## Sus scrofa PPEF1, Serine/threonine-protein phosphatase with EF-hands [I3LR47]

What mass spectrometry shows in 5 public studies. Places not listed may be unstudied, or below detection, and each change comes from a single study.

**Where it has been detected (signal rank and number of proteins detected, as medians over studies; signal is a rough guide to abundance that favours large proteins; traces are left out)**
  sperm  no. 150 of 1500 (2 studies, 49 to 250)
  sperm  no. 160 of 1700 (1 study)
  caudate nucleus  no. 1500 of 5100 (1 study)

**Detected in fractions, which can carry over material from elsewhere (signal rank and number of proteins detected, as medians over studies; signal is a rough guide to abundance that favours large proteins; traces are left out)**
  seminal plasma, extracellular vesicles  no. 360 of 1800 (1 study)